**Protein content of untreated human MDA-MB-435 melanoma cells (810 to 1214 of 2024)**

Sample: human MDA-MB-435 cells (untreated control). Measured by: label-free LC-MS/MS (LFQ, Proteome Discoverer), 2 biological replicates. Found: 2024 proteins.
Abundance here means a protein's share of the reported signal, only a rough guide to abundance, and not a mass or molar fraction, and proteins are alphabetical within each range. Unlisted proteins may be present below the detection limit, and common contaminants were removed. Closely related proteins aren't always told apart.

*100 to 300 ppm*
- ADGRE5
- ANLN
- APEX1
- CAD
- CARS2
- CDK11B/CDK11A
- CENPB
- CMAS
- CUL4B
- CYFIP1/CYFIP2
- DECR1
- DNAJA2
- DNAJB11
- DPP9
- EEA1
- ENG
- ERAP2
- FAM3C
- FKBP10
- FKBP4
- GATB
- GOLIM4
- GOT1
- GRSF1
- HACD3
- IMPDH2
- KHDRBS3
- METAP1
- MPHOSPH10
- MRPL38
- MTHFD1L
- NACA
- NCOA5
- NGDN
- NOP53
- Ov/Br
- PAFAH1B1
- PDE12
- PDS5B
- PPAN
- PPP4R3A
- PRP4K
- PSMD6
- PSMD7
- PYCR1
- QARS1
- RBM12
- RCC2
- RNMT
- RPF2
- RPL26/RPL26L1
- RPS18
- RTCB
- SAE1
- SCARB2
- SEC13
- SEPTIN2
- SNU13
- SRP72
- STIM1
- TMX2
- TPM1
- TPM4
- U2AF1/U2AF1L4
- WDR74
- XPO5

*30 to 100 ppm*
- AAAS
- AARS1
- ABCF1
- ACOT2/ACOT1
- ACSF2
- ACTR1A/ACTR1B
- ADAM10
- AHCTF1
- AHSA1
- ALDH3A2
- ALDH7A1
- AP1B1
- AP3B1
- APOL2
- APP
- ARCN1
- ARHGAP1
- ARHGDIA
- ATP13A1
- ATP1B1
- ATP6V1E1
- ATRX
- AURKB
- AXL
- BAG6
- BAZ1B
- BCAM
- BYSL
- CALM
- CALU
- CAMK2D
- CAND1
- CAPG
- CAPN1
- CAV1
- CCDC51
- CD47
- CDC73
- CIRBP
- CKAP5
- CLIC4
- CLUH
- CMTM6
- CNBP
- CNOT1
- COPB1
- CORO1B
- COTL1
- COX5B
- CRNKL1
- CSDE1
- CSNK2A2
- CSRP1
- CSTF1
- CSTF2
- CSTF3
- CTNNBL1
- CWC15
- CWC22
- CYCS
- DAP3
- DAZAP1
- DCPS
- DDX10
- DDX50
- DDX56
- DHX36
- DIS3
- DNAJB1
- DNAJC10
- DNAJC11
- DNTTIP2
- EARS2
- ECE1
- ECHS1
- EHD4
- EIF3D
- EIF3G
- EIF4B
- EIF4G2
- ELAC2
- ERAP1
- ERLIN2
- EXOC4
- EXOSC6
- FAM120A
- FARSA
- FDXR
- FIP1L1
- FKBP8
- FLII
- FLOT1
- FLOT2
- FXR2
- G3BP2
- G6PD
- GART
- GATAD2A
- GATAD2B
- GBA1
- GBE1
- GCDH
- GFUS
- GIGYF2
- GIPC1
- GNA13
- GNAI3/GNAI1/GNAT2
- GNB2/GNB4
- GNL2
- GNS
- GOLM1
- GRWD1
- GSS
- GSTK1
- GSTO1
- GSTP1
- GTF2F1
- GTF2F2
- GTF3C4
- HACL1
- HADH
- HARS1
- HAT1
- HDGF
- HIBCH
- HINT2
- HK2
- HNRNPH2
- HPCAL1/HPCA
- HTATSF1
- HTRA2
- IDH1
- IDH3G
- IGF2BP2
- ILVBL
- INF2
- INTS1
- ITPRID2
- IVD
- KPNA1
- LACTB
- LAMB1
- LARS1
- LAS1L
- LBR
- LDLR
- LEMD3
- LMO7
- LNPK
- LPCAT1
- LRPAP1
- LSS
- LYN
- MACF1
- MAPK1
- MAPRE1
- MCCC1
- MCCC2
- MIF
- MLEC
- MLF2
- MMP14
- MORF4L1
- MRE11
- MRPL4
- MRPS18B
- MRPS2
- MRPS27
- MRPS30
- MRPS5
- MRPS9
- MYO1B
- NAMPT
- NANS
- NAP1L4
- NBAS
- NCBP1
- NCKAP1
- NCSTN
- NDC1
- NDUFB10
- NES
- NFS1
- NHERF1
- NKRF
- NRP1
- NUP107
- NUP188
- NUP54
- NXF1
- OGT
- PARK7
- PARN
- PDLIM7
- PDP1
- PDPR
- PDS5A
- PEX16
- PFN1
- PGD
- PGM1
- PGRMC1
- PHF5A
- PHGDH
- PIGT
- PLBD2
- PLIN3
- PLXNB2
- POFUT1
- POGLUT1
- POLDIP2
- POLR1C
- POLR1G
- POR
- PPP1R12A
- PPP2R1A
- PPT1
- PRDX5
- PROCR
- PRPF4
- PRRC2A
- PRRC2C
- PSAP
- PSAT1
- PSMA6
- PSMA7/PSMA8
- PSMC3
- PTCD3
- PTGES3
- PTMS
- PVR
- Q3C1X4, Uncharacterized protein
- QTRT1
- RAB14
- RACGAP1
- RAD23B/RAD23A
- RAE1
- RBM10
- RBM27
- RBM8A
- REPIN1
- RETSAT
- RFC3
- RFC5
- RHOG
- RIF1
- RPL13A/RPL13AP3
- RPL17
- RPL18A
- RPL22
- RPL23
- RPL27
- RPL36
- RPL7L1
- RPRD1B
- RPS13
- RPS15A
- SACM1L
- SAMHD1
- SAMM50
- SARS2
- SCFD1
- SDAD1
- SEC63
- SEL1L
- SENP3
- SEPTIN11
- SH3BGRL3
- SIN3A
- SLC1A5
- SLC25A10
- SLC26A2
- SLC3A2
- SLC67A1
- SMARCA1
- SMC2
- SMPD4
- SMS
- SNRPB/SNRPN
- SNRPD2
- SNW1
- SNX3
- SPATS2L
- SRSF4
- SRSF9
- ST13/ST13P4
- STX4
- STX7
- SUGT1
- SURF6
- SVIL
- TAP1
- TAP2
- TBL2
- TCEA1
- TES
- TEX10
- TFB2M
- TFG
- THOC1
- THOP1
- TIAL1
- TMEM165
- TMEM209
- TMEM30A
- TMTC3
- TNPO1
- TOR1AIP2
- TP53BP1
- TPP1
- TRAM1
- TRMT1
- TRMT10C
- TUBA4A
- UBE2NL/UBE2N
- UBR5
- UPF1
- USO1
- USP39
- USP7
- UTP20
- UTP25
- UTRN
- VAPA
- VASP
- VPS26A
- VPS35
- VWA8
- WBP11
- WDR43
- WDR75
- XAB2
- ZC3H11A
- ZC3H14
- ZC3H18
- ZC3H4
- ZC3HAV1
- ZFP91
- ZNF638